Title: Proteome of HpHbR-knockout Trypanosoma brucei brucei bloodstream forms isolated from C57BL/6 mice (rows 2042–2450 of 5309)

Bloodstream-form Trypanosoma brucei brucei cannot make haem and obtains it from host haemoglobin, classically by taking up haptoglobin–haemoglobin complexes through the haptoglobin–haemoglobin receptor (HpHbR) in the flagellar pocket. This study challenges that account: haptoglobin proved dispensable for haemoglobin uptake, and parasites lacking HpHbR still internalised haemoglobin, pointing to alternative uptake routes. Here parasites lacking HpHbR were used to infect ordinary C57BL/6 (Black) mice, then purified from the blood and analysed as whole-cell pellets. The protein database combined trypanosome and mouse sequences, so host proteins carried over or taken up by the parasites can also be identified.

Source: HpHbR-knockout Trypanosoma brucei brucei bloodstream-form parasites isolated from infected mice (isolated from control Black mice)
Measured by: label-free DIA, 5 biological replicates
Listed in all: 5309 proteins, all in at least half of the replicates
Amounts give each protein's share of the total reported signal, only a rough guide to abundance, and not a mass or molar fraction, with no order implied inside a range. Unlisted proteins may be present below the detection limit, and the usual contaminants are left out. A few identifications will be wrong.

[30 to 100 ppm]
Apoe Apolipoprotein E from Mus musculus
Dnah10 Dynein, axonemal, heavy chain 10 from Mus musculus
FEN1 Flap endonuclease 1
TAX-1 Protein TAX-1
Tb05.5K5.120 adenylate cyclase
Tb05.5K5.50 hypothetical protein, conserved
Tb09.v4.0013 chrIX additional, unordered contigs, retrotransposon hot spot (RHS) protein, putative
Tb10.v4.0041 PUB domain containing protein, putative
Tb11.02.5380 exosome complex exonuclease RRP44p homologue
Tb11.v5.0152 ribosomal RNA processing protein 4, putative
Tb11.v5.0158 hypothetical protein, conserved
Tb11.v5.0185 tetratricopeptide repeat, putative
Tb11.v5.0252 RNA binding protein, putative
Tb11.v5.0274 CBF/Mak21 family, putative
Tb11.v5.0291 cleavage and polyadenylation specificity factor 30 kDa subunit, putative
Tb11.v5.0502 hypothetical protein, conserved
Tb11.v5.0523 EF-hand domain pair, putative
Tb11.v5.0563 periodic tryptophan protein 2, putative
Tb11.v5.0631 pre-mRNA processing factor 4 (PRP4) like/WD domain, G-beta repeat, putative
Tb11.v5.0652 protein kinase, putative
Tb11.v5.0826 expression site-associated gene (ESAG) protein, putative
Tb11.v5.0839 retrotransposon hot spot (RHS) protein, putative
Tb927.1.2970 Uncharacterized protein
Tb927.1.3250 Domain of unknown function (DUF4456), putative
Tb927.1.3410 hypothetical protein, conserved
Tb927.1.670 conserved protein, unknown function
Tb927.1.720 phosphoglycerate kinase
Tb927.1.860 ER membrane protein complex subunit 10
Tb927.1.880 Midasin, putative
Tb927.10.10160 Kinetoplast polyadenylation factor 4
Tb927.10.10340 structural maintenance of chromosome 2, putative
Tb927.10.10380 ATP-dependent DEAD/H RNA helicase, putative
Tb927.10.10600 ARP2/3 complex 16kDa subunit, putative
Tb927.10.11030 Archaic translocase of outer membrane 11 kDa subunit
Tb927.10.11140 hypothetical protein, conserved
Tb927.10.11170 hypothetical protein, conserved
Tb927.10.11210 hypothetical protein, conserved
Tb927.10.11330 EF-hand domain pair, putative
Tb927.10.11510 hypothetical protein, conserved
Tb927.10.11580 predicted WD40 repeat protein
Tb927.10.11600 hypothetical protein, conserved
Tb927.10.11660 hypothetical protein, conserved
Tb927.10.11850 WD domain, G-beta repeat, putative
Tb927.10.12030 hypothetical protein, conserved
Tb927.10.12360 hypothetical protein, conserved
Tb927.10.12470 Flagellum attachment zone protein 40
Tb927.10.1250 Aminoacyl-tRNA editing domain containing protein, putative
Tb927.10.12720
Tb927.10.12990 predicted ankyrin repeat family protein
Tb927.10.1310 Domain of unknown function (DUF4042), putative
Tb927.10.1320 hypothetical protein, conserved
Tb927.10.13370 dynein light chain Tctex-type, putative
Tb927.10.13520 Zn-finger in Ran binding protein and others/FYVE zinc finger, putative
Tb927.10.13550 hypothetical protein, conserved
Tb927.10.13670 serine/threonine protein phosphatase 5
Tb927.10.13730 60S ribosomal protein L7, putative
Tb927.10.13880 hypothetical protein, conserved
Tb927.10.14200 syntaxin 5
Tb927.10.14300 MEKK-related kinase 1, putative
Tb927.10.14340 hypothetical protein, conserved
Tb927.10.14560 TPR repeat, putative
Tb927.10.14690 syntaxin, putative
Tb927.10.14810 multiprotein-bridging factor 1, putative
Tb927.10.14910 Sarcalumenin, putative
Tb927.10.15170 hypothetical protein, conserved
Tb927.10.15310 hypothetical protein, conserved
Tb927.10.15540 predicted VPS53-like domain protein
Tb927.10.2020 hexokinase
Tb927.10.2080 hypothetical protein, conserved
Tb927.10.2860 POC1 centriolar protein homolog
Tb927.10.2930 hypothetical protein, conserved
Tb927.10.3160 hypothetical protein, conserved
Tb927.10.3230 CMGC/MAPK protein kinase, putative
Tb927.10.3820 hypothetical protein, conserved
Tb927.10.3950 hypothetical protein, conserved
Tb927.10.4060 Ankyrin repeats (3 copies), putative
Tb927.10.4890 zinc-finger of a C2HC-type, putative
Tb927.10.4980 ubiquitin-like protein DSK2, putative
Tb927.10.5640 Gem-associated protein 2, putative
Tb927.10.6020 hypothetical protein, conserved
Tb927.10.6160 Sec34-like family, putative
Tb927.10.6360 FAZ-tip-localizing protein required for cytokinesis
Tb927.10.6650 G10 protein homologue, putative
Tb927.10.6680 member of the NOL1/NOP2/sun family of proteins
Tb927.10.7130 hypothetical protein, conserved
Tb927.10.7190 D-tyrosyl-tRNA deacylase, putative
Tb927.10.720 Flagellum attachment zone protein 24
Tb927.10.750 hypothetical protein, conserved
Tb927.10.7750 hypothetical protein, conserved
Tb927.10.7810 Pre-rRNA-processing protein ESF1, putative
Tb927.10.8140 EVE domain containing protein, putative
Tb927.10.820 hypothetical protein, conserved
Tb927.10.8410 hypothetical protein, conserved
Tb927.10.8420 Phosphatidylinositol 3-kinase tor1
Tb927.10.8560 small GTPase, putative
Tb927.10.8710 centrin-3
Tb927.10.8880 RNA interference factor 4
Tb927.10.8910 Nucleoporin NUP181
Tb927.10.9150 hypothetical protein, conserved
Tb927.10.9160 Cyclin 12, L-type
Tb927.10.920 Ribosomal protein L1p/L10e family, putative
Tb927.10.9240 Tir chaperone protein (CesT) family, putative
Tb927.10.9360 L-2-hydroxyglutarate dehydrogenase, mitochondrial, putative
Tb927.10.9510 hypothetical protein
Tb927.10.9720 RNA-editing-associated protein 1
Tb927.10.9900 ABC1 protein, putative
Tb927.10.9920 WD40 repeat-containing protein
Tb927.11.10130 hypothetical protein, conserved
Tb927.11.10270 Golgi SNAP receptor complex member 1, putative
Tb927.11.10350 hypothetical protein, conserved
Tb927.11.10430 dynein regulatory complex protein 9, putative
Tb927.11.10580 COG (conserved oligomeric Golgi) complex component, COG2/Domain of unknown function (DUF3510), putative
Tb927.11.10750 pre-mRNA-splicing factor CWC22, putative
Tb927.11.11100 glucosamine 6-phosphate N-acetyltransferase
Tb927.11.11170 hypothetical protein, conserved
Tb927.11.11940 protein phosphatase 2A, putative
Tb927.11.12060 PEX11 domain-containing protein
Tb927.11.12100 RNA-binding protein, putative
Tb927.11.12210 Domain of unknown function (DUF4586), putative
Tb927.11.1230 hypothetical protein, conserved
Tb927.11.12470 Mon2 domain-containing protein
Tb927.11.12480 Kinetochore interacting phosphatase 7
Tb927.11.12560 hypothetical protein
Tb927.11.12610 cyclin 1
Tb927.11.12640 PH domain containing protein, putative
Tb927.11.12840 Domain of unknown function (DUF4486), putative
Tb927.11.1290 hypothetical protein, conserved
Tb927.11.13340 hypothetical protein, conserved
Tb927.11.13400 Bromodomain factor 5
Tb927.11.13450 hypothetical protein, conserved
Tb927.11.13640 J-binding protein
Tb927.11.13730 ornithine decarboxylase
Tb927.11.13900 Centrin-5
Tb927.11.14440 Pentatricopeptide repeat protein (PPR), putative
Tb927.11.14490 RNA polymerase subunit, putative
Tb927.11.14680 phosphatidylinositol 3-related kinase, putative
Tb927.11.14690 Microtubule-binding protein MIP-T3, putative
Tb927.11.14780 phosphomannose isomerase
Tb927.11.14870 NAD+ synthase, putative
Tb927.11.15220 hypothetical protein, conserved
Tb927.11.15640 mitochondrial RNA binding complex 1 subunit
Tb927.11.15800 Cytokinesis initiation factor 1
Tb927.11.15940 hypothetical protein, conserved
Tb927.11.1600 tatD related deoxyribonuclease, putative
Tb927.11.16120 kDNA associated protein KAP68
Tb927.11.16210 cAMP response protein 1
Tb927.11.16480 enoyl-CoA hydratase/isomerase family protein, putative
Tb927.11.1660 vesicular transport protein (CDC48 homologue), putative
Tb927.11.16610 zinc-finger of a C2HC-type, putative
Tb927.11.16660 Dopey, N-terminal, putative
Tb927.11.16690 Voltage-gated Chloride channel Like 3
Tb927.11.16790 mitogen-activated protein kinase
Tb927.11.16860 RNA-editing substrate binding complex protein RESC3
Tb927.11.17010 ER membrane protein complex subunit 6
Tb927.11.1910 cation transporter protein, putative
Tb927.11.2110 Snf7, putative
Tb927.11.2620 hypothetical protein, conserved
Tb927.11.3110 hypothetical protein, conserved
Tb927.11.320 dynein light chain 1, putative
Tb927.11.3290 Tripartite attachment complex protein 166
Tb927.11.370 repressor activator protein 1
Tb927.11.3830 hypothetical protein, conserved
Tb927.11.3860 hypothetical protein, conserved
Tb927.11.3910 cAMP response protein 8
Tb927.11.4000 hypothetical protein, conserved
Tb927.11.4030 hypothetical protein, conserved
Tb927.11.4280 Cytoskeleton-associated protein 156 kDa
Tb927.11.4540 Nucleoporin NUP48
Tb927.11.4980 ATP-dependent DEAD/H RNA helicase, putative
Tb927.11.5020 hypothetical protein, conserved
Tb927.11.5170 ubiquitin activating enzyme, putative
Tb927.11.5190 leucine-rich repeat protein (LRRP), putative
Tb927.11.5220 chaperone protein DnaJ, putative
Tb927.11.5590 Anaphase-promoting complex-associated protein AP1
Tb927.11.5950 hypothetical protein, conserved
Tb927.11.6410 regulator of nonsense transcripts 2
Tb927.11.6780 regulator of chromatin condensation, putative
Tb927.11.6790 Nucleolar protein 89
Tb927.11.6810 tubulin-tyrsoine ligase-like protein, putative
Tb927.11.6920 hypothetical protein, conserved
Tb927.11.710 SCAMP family, putative
Tb927.11.7140 cell cycle sequence binding phosphoprotein (RBP33), putative
Tb927.11.7180 cAMP response protein 10
Tb927.11.7440 hypothetical protein, conserved
Tb927.11.7850 hypothetical protein, conserved
Tb927.11.7930 RNA polymerase B subunit RPB8, putative
Tb927.11.8350 katanin p60 ATPase containing subunit A, putative
Tb927.11.850 Atypical serine/threonine protein kinase BUD32, putative
Tb927.11.8780 hypothetical protein, conserved
Tb927.11.8860 CEP76 C2 domain containing protein, putative
Tb927.11.8900 DPCD protein family, putative
Tb927.11.9070 palmitoyl acyltransferase 4, putative
Tb927.11.9260 hypothetical protein, conserved
Tb927.11.9290 Flagellum attachment zone protein 20
Tb927.11.9360 prenyltransferase, putative
Tb927.11.9370 hypothetical protein, conserved
Tb927.2.1895 unspecified product
Tb927.2.2200 hypothetical protein, conserved
Tb927.2.240 retrotransposon hot spot protein 5 (RHS5), putative
Tb927.2.2430 casein kinase II, alpha chain
Tb927.2.2990 DNA-directed RNA polymerase III subunit RPC3, putative
Tb927.2.4050 zinc finger protein, LIM-type, putative
Tb927.2.4110 Mitochondrial-processing peptidase subunit alpha
Tb927.2.4280 kinetoplastid-specific dual specificity phosphatase, putative
Tb927.2.5130 hypothetical protein, conserved
Tb927.2.5950 hypothetical protein, conserved
Tb927.2.6070 mitochondrial RNA binding complex 1 subunit
Tb927.2.6080 hypothetical protein, conserved
Tb927.3.1140 Surp module, putative
Tb927.3.1240 Serine/threonine-protein phosphatase 2A, putative
Tb927.3.1290 cullin 4B, putative
Tb927.3.1300 hypothetical protein, conserved
Tb927.3.1700 diacylglycerol acyltransferase, putative
Tb927.3.1780 U6 snRNA-associated Sm-like protein LSm8p
Tb927.3.2030 acylphosphatase, putative
Tb927.3.2070 hypothetical protein, conserved
Tb927.3.2170 translation elongation factor EF-2, putative
Tb927.3.2220 eukaryotic translation initiation factor 3 subunit j
Tb927.3.2830 brix domain containing protein, putative
Tb927.3.2840 inorganic pyrophosphatase, putative
Tb927.3.3110 Condensin complex subunit 3, putative
Tb927.3.3120 hypothetical protein, conserved
Tb927.3.3280 vacuolar protein sorting-associated protein 4, putative
Tb927.3.3370 SET domain protein 29
Tb927.3.4070 Pyruvate transporter, putative
Tb927.3.4190 endosomal integral membrane protein, putative
Tb927.3.4230 serine peptidase, clan SB, family S8-like protein
Tb927.3.4270 MORN repeat, putative
Tb927.3.4820 acyltransferase, putative
Tb927.3.4920 LETM1 and EF-hand domain-containing protein 1, putative
Tb927.3.4970 hypothetical protein, conserved
Tb927.3.5120 Ankyrin repeats (3 copies), putative
Tb927.3.5130 exonuclease, putative
Tb927.3.610 N-acetyltransferase complex ARD1 subunit, putative
Tb927.3.620 ATP-dependent DEAD/H RNA helicase, putative
Tb927.3.840 hypothetical protein, conserved
Tb927.4.1190 LicD family, putative
Tb927.4.1600 AAA domain containing protein, putative
Tb927.4.1630 ribosomal RNA processing protein 6
Tb927.4.1660 mitochondrial carrier protein, putative
Tb927.4.2010 acyl-CoA binding protein, putative
Tb927.4.2220 TPR-repeat-containing chaperone protein DNAJ, putative
Tb927.4.2320 ER membrane protein complex subunit 5
Tb927.4.2370 hypothetical protein, conserved
Tb927.4.2640 hypothetical protein, conserved
Tb927.4.2700 Hydroxymethylglutaryl-CoA lyase, mitochondrial, putative
Tb927.4.2730 kinesin, putative
Tb927.4.2750 hypothetical protein, conserved
Tb927.4.2850 hypothetical protein, conserved
Tb927.4.3300 mitochondrial ATP-dependent zinc metallopeptidase, putative
Tb927.4.3400 hypothetical protein, conserved
Tb927.4.3430 Mitochondrial import inner membrane translocase subunit TIM12
Tb927.4.3490 DNA-directed RNA polymerases II and III subunit RPB6, putative
Tb927.4.3670 CBF/Mak21 family, putative
Tb927.4.3850 NLE (NUC135) domain/WD domain, G-beta repeat, putative
Tb927.4.4050 glycosomal transporter (GAT1)
Tb927.4.4110 Clp1 family protein, putative
Tb927.4.4550 Purine-Responsive Element Binding Protein 1
Tb927.4.4650 diphthine synthase, putative
Tb927.4.4740 Sphingosine N-acyltransferase, putative
Tb927.4.4950 Nucleolar protein 61
Tb927.4.5160 hypothetical protein, conserved
Tb927.4.5200 Nucleoporin NUP62
Tb927.4.5320 Component of IIS longevity pathway SMK-1, putative
Tb927.4.770 ubiquitin-protein ligase, putative
Tb927.4.800 target of rapamycin kinase 3, putative
Tb927.4.960 WD domain, G-beta repeat, putative
Tb927.5.1430 64 kDa invariant surface glycoprotein
Tb927.5.1540 hypothetical protein, conserved
Tb927.5.1620 hypothetical protein, conserved
Tb927.5.1710 ATP synthase F1 subunit p18, mitochondrial
Tb927.5.2590 Macro domain containing protein, putative
Tb927.5.2820 Serine/threonine-protein kinase NEK6, putative
Tb927.5.3200 hypothetical protein, conserved
Tb927.5.3580 phosphoglycerate mutase protein, putative
Tb927.5.3610 adaptor complex protein (AP) 3 delta subunit 1, putative
Tb927.5.3660 hypothetical protein, conserved
Tb927.5.4030 U6 snRNA-associated Sm-like protein LSm7p
Tb927.5.4330 dihydrolipoamide branched chain transacylase, putative
Tb927.6.1460 cyclin 3
Tb927.6.1530 Glutamine amidotransferase class-I, putative
Tb927.6.2260 hypothetical protein, conserved
Tb927.6.2380 hypothetical protein, conserved
Tb927.6.2520 hypothetical protein, conserved
Tb927.6.3130 queuine tRNA-ribosyltransferase, putative
Tb927.6.3690 pre-mRNA cleavage complex II Clp1-like, conserved
Tb927.6.3780 E3 ubiquitin-protein ligase, putative
Tb927.6.3820 hypothetical protein, conserved
Tb927.6.3900 hypothetical protein, conserved
Tb927.6.4340 small nuclear ribonucleoprotein, putative
Tb927.6.4540 3-hydroxy-3-methylglutaryl-CoA reductase, putative
Tb927.6.4630 kinetoplastid-specific phospho-protein phosphatase, putative
Tb927.6.4760 T-complex protein 11, putative
Tb927.6.4780 DNA ligase I, putative
Tb927.6.570 conserved protein
Tb927.6.670 exosome complex component RRP45
Tb927.7.1060 ISWI complex protein
Tb927.7.1200 Protein of unknown function (DUF525), putative
Tb927.7.1400 Tripartite Attachment Complex Protein 60
Tb927.7.1460 hypothetical protein, conserved
Tb927.7.1580 Vps52 / Sac2 family, putative
Tb927.7.2080 cap guanylyltransferase-methyltransferase 1
Tb927.7.2330 Protein of unknown function (DUF1663), putative
Tb927.7.2450 SUMO-interacting motif-containing protein
Tb927.7.2710 NADH-cytochrome b5 reductase, putative
Tb927.7.3290 WD domain, G-beta repeat, putative
Tb927.7.3500 Prostaglandin E synthase
Tb927.7.3530 Vacuolar protein 14 C-terminal Fig4p binding, putative
Tb927.7.3750 TFIIF-stimulated CTD phosphatase, putative
Tb927.7.4190 zinc finger domain, LSD1 subclass, putative
Tb927.7.4220 WD domain, G-beta repeat/Dip2/Utp12 Family, putative
Tb927.7.4240 hypothetical protein, conserved
Tb927.7.4260 Enriched in surface-labeled proteome protein 13
Tb927.7.4320 mRNA capping enzyme, beta chain, putative
Tb927.7.4450 nucleus and spindle associated protein 3
Tb927.7.5210 Putative Phosphatase/Protein of unknown function DUF89, putative
Tb927.7.5320 hypothetical protein, conserved
Tb927.7.5410 hypothetical protein, conserved
Tb927.7.5750 Anaphase promoting complex-associated Protein AP2
Tb927.7.5760 mRNA transport regulator MTR2, putative
Tb927.7.580 GTP-binding protein, putative
Tb927.7.590 hypothetical protein, conserved
Tb927.7.6060 receptor-type adenylate cyclase GRESAG 4, putative
Tb927.7.6180 hypothetical protein, conserved
Tb927.7.6230 ADP-ribosylation factor, putative
Tb927.7.6380 ssm4 protein, putative
Tb927.7.6460 Defective in exine formation 1 homolog, putative
Tb927.7.6470 metallo-peptidase, Clan MK, Family M67, O-sialoglycoprotein endopeptidase, putative
Tb927.7.6490 hypothetical protein, conserved
Tb927.7.650 Nucleolar protein 105
Tb927.7.660 Jumonji domain protein CLD1
Tb927.7.7050 hypothetical protein, conserved
Tb927.7.7140 Vta1 like, putative
Tb927.7.7320 hypothetical protein, conserved
Tb927.7.930 zinc finger CCCH domain containing protein 17
Tb927.8.1090
Tb927.8.1300 hypothetical protein, conserved
Tb927.8.1410 pre-rrna-processing protein tsr1 homolog
Tb927.8.1420 acyl-CoA dehydrogenase, mitochondrial precursor, putative
Tb927.8.1810 serine peptidase, Clan S-, family S54, putative, rhomboid-like protein
Tb927.8.1860 pitrilysin-like metalloprotease
Tb927.8.1945 hypothetical protein
Tb927.8.2130 cyclic nucleotide-binding domain containing protein, putative
Tb927.8.2720 Putative serine esterase (DUF676), putative
Tb927.8.2860 hypothetical protein, conserved
Tb927.8.4230 hypothetical protein, conserved
Tb927.8.4450 RNA-binding protein, putative
Tb927.8.4620 small GTP-binding protein Rab7, putative
Tb927.8.4910 hypothetical protein, conserved
Tb927.8.5020 dynein regulatory complex protein 10, putative
Tb927.8.5040 EMG1/NEP1 methyltransferase, putative
Tb927.8.550 methionine-S-sulfoxide reductase, putative, peptide methionine sulfoxide reductase, putative, peptide Met(O) reductase, putative
Tb927.8.560 hypothetical protein, conserved
Tb927.8.590 carnitine O-palmitoyltransferase, putative
Tb927.8.5900 Sedlin, N-terminal conserved region, putative
Tb927.8.5950 mitogen-activated protein kinase kinase 4, putative
Tb927.8.6020 hypothetical protein, conserved
Tb927.8.6070 Trypanosome basal body component protein
Tb927.8.6080 Glycerophosphoryl diester phosphodiesterase family, putative
Tb927.8.610 hypothetical protein, conserved
Tb927.8.6200 tubulin folding cofactor D, putative
Tb927.8.6360 SPRY domain containing protein, putative
Tb927.8.6710 hypothetical protein, conserved
Tb927.8.7080 hypothetical protein, conserved
Tb927.8.7210 hypothetical protein, conserved
Tb927.8.7270 Endoplasmic Reticulum-Golgi Intermediate Compartment (ERGIC)/Endoplasmic reticulum vesicle transporter, putative
Tb927.8.7380 dihydrolipoamide dehydrogenase, point mutation
Tb927.8.7950 Flagellar Member 4
Tb927.8.7990 Thioredoxin-like/Protein of unknown function (DUF3638)/Protein of unknown function (DUF3645), putative
Tb927.8.8020 monoglyceride lipase, putative
Tb927.8.8030 emp24/gp25L/p24 family/GOLD, putative
Tb927.9.10250 small nuclear ribonucleoprotein Sm-F
Tb927.9.10490 Component of motile flagella 56
Tb927.9.10640 synaptojanin (N-terminal domain), putative
Tb927.9.11220 tRNA import complex component, putative, Mitochondrial import inner membrane translocase subunit TIM42
Tb927.9.11840 pre-rRNA-processing protein PNO1, putative
Tb927.9.12800 hypothetical protein, conserved
Tb927.9.12870 trafficking protein particle complex subunit 1, putative
Tb927.9.12980 Alpha/beta hydrolase family, putative
Tb927.9.13060 btb/poz domain containing protein, putative
Tb927.9.13330 hypothetical protein, conserved
Tb927.9.13970 NUFIP body protein 2
Tb927.9.14100 hypothetical protein, conserved
Tb927.9.14120 NLI interacting factor-like phosphatase, putative
Tb927.9.14220 metacaspase 5, putative
Tb927.9.1510 SET domain protein 25
Tb927.9.15330 U3 small nucleolar RNA-associated protein 6, putative
Tb927.9.1560 DnaJ domain containing protein, putative
Tb927.9.1720 peroxisomal membrane protein 4, putative
Tb927.9.1770 Zn-finger in Ran binding protein and others/SPRY domain/HECT-domain (ubiquitin-transferase), putative
Tb927.9.2940 hypothetical protein, conserved
Tb927.9.3010 hypothetical protein, conserved
Tb927.9.3970 nicotinamidase, putative
Tb927.9.5240 mismatch repair protein MSH3, putative
Tb927.9.5260 ERAD-associated E3 ubiquitin-protein ligase HRD1, putative
Tb927.9.5650 E2-like ubiquitin-conjugation enzyme, putative
Tb927.9.5710 general transcription factor IIB
Tb927.9.6010 DNA repair protein Rad9, putative
Tb927.9.6350 inositol-1(or 4)-monophosphatase, putative
Tb927.9.6870 RNA-binding protein, putative
Tb927.9.6880 cAMP-specific phosphodiesterase, putative
Tb927.9.7070 exosome complex exonuclease RRP40
Tb927.9.7080 hypothetical protein, conserved
Tb927.9.7690 SUMO-interacting motif-containing protein
Tb927.9.8050 Protein of unknown function (DUF974), putative
Tb927.9.8060 WAHD domain of WASH complex, putative
Tb927.9.8370 hypothetical protein, conserved
Tb927.9.8550 rRNA biogenesis protein RRP36, putative
Tb927.9.9260 hypothetical protein, conserved